# Small-molecule composition of ventricles from aged female floxed-control mice (GC-MS)

Left and right ventricles were taken from female mice aged about 13 to 14 months, after a 6-hour fast, and profiled by targeted GC-MS following methoximation and trimethylsilylation. These mice carry a floxed estrogen receptor alpha (ERα) gene without the cardiomyocyte-specific Cre deletion. They are the controls for a study of how losing ERα in heart muscle cells affects metabolism in the whole body.

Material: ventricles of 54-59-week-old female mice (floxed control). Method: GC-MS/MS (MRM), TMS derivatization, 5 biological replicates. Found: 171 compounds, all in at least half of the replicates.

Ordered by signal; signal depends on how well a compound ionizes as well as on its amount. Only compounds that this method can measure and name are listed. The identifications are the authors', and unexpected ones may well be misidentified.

1. Glutamic acid
2. Glutamine
3. Nicotinamide
4. Serine
5. Palmitic acid
6. Glycerol 3-phosphate
7. Adenosine
8. myo-Inositol
9. Leucine
10. Pyroglutamic acid
11. N-Acetylalanine
12. Valine
13. Alanine
14. Creatinine
15. N-Formylmethionine
16. Urea
17. Stearic acid
18. Proline
19. Inosine
20. Hypoxanthine
21. Isoleucine
22. Lactic acid
23. Threonine
24. Aspartic acid
25. 3-Aminoglutaric acid
26. Oleic acid
27. Glycine
28. Ethanolamine
29. Fumaric acid
30. Lysine
31. Ornithine
32. Glycerol
33. 3-Hydroxybutyric acid
34. Linoleic acid
35. Mannose
36. Phenylalanine
37. Succinic acid
38. N-Acetylgalactosamine
39. Malic acid
40. Threonic acid
41. EPA
42. 4-Hydroxyproline
43. Cysteine
44. Xanthine
45. Adenine
46. Tyrosine
47. Arachidonic acid
48. Asparagine
49. Benzoic acid
50. Phosphoethanolamine
51. Nonanoic acid
52. Sarcosine
53. Pantothenic acid
54. Citric acid
55. Glycolic acid
56. GABA
57. Uracil
58. Glyceric acid
59. N-Acetylglucosamine
60. Arginine
61. Leucic acid
62. Elaidic acid
63. 3-Hydroxyisobutyric acid
64. Cholesterol
65. Galactose
66. Docosahexaenoic acid
67. Oxalic acid
68. Hypotaurine
69. 2-Hydroxyglutaric acid
70. Glutathione
71. Uridine
72. Tryptophan
73. Histidine
74. Glyceraldehyde
75. Hydroxypropionic acid
76. Palmitoleic acid
77. 2-Aminopimelic acid
78. Trehalose
79. Maltitol
80. Spermidine
81. Lauric acid
82. Sucrose
83. Caprylic acid
84. MG O-18:0
85. Methionine
86. 3-Hydroxyisovaleric acid
87. Heptadecanoic acid
88. Capric acid
89. Tryptamine
90. Lactitol
91. Arabitol
92. Octopamine
93. Acetoacetic acid
94. 2-Hydroxybutyric acid
95. 3-Phosphoglyceric acid
96. Uric acid
97. Putrescine
98. Psicose
99. Dihydrouracil
100. Itaconic acid
101. Glucose 6-phosphate
102. Aminoadipic acid
103. Glutamic acid gamma-methyl ester
104. beta-Alanine
105. Erythrulose
106. Sorbose
107. Xylitol
108. 1,5-Anhydrosorbitol
109. Sedoheptulose 7-phosphate
110. Guanosine
111. D-2-Aminobutyric acid
112. Dimethylglycine
113. Cadaverine
114. Hydroxyphenyllactic acid
115. 5-Methoxytryptamine
116. Tagatose
117. Ribitol
118. Mannose 6-phosphate
119. 2-Glycerophosphoric acid
120. N-Acetylaspartic acid
121. N-Acetylglutamine
122. Methylsuccinic acid
123. 2-Hydroxyisobutyric acid
124. Fructose 1-phosphate
125. Pyruvic acid
126. Glutaric acid
127. Xylose
128. Oxaloacetic acid
129. Ethylmalonic acid
130. Citramalic acid
131. Glycyl-glycine
132. Adipic acid
133. Galacturonic acid
134. 4-Hydroxybenzoic acid
135. N-Acetylserine
136. Fucose
137. 1-Hexadecanol
138. Isocitric acid
139. Mesaconic acid
140. Isomaltose
141. Guanine
142. Maleic acid
143. Rhamnose
144. Nicotinic acid
145. Thymine
146. Fructose 6-phosphate
147. Xanthosine
148. Azelaic acid
149. Tartaric acid
150. 2-Phosphoglyceric acid
151. Histamine
152. Phenylacetic acid
153. Homocysteine
154. Gluconic acid
155. Threitol
156. Homoserine
157. 3-Hydroxyanthranilic acid
158. cis-Aconitic acid
159. 5-Aminopentanoic acid
160. Acetylglycine
161. Methylmalonic acid
162. Phenyllactic acid
163. Phosphoenolpyruvic acid
164. 2-Hydroxy-3-methylbutyric acid
165. Allantoin
166. 4-Hydroxyphenylacetic acid
167. Dopamine
168. Cystathionine
169. 7-Methylguanine
170. Kynurenine
171. Pimelic acid

Glutamate, glutamine, serine and nicotinamide lead the list, and palmitic and stearic acids rank high among the fatty acids. Adenosine, inosine and hypoxanthine also rank high. These are products of ATP breakdown, which can build up quickly in heart tissue between death and freezing. Ventricular tissue also holds blood, which may contribute to the extract.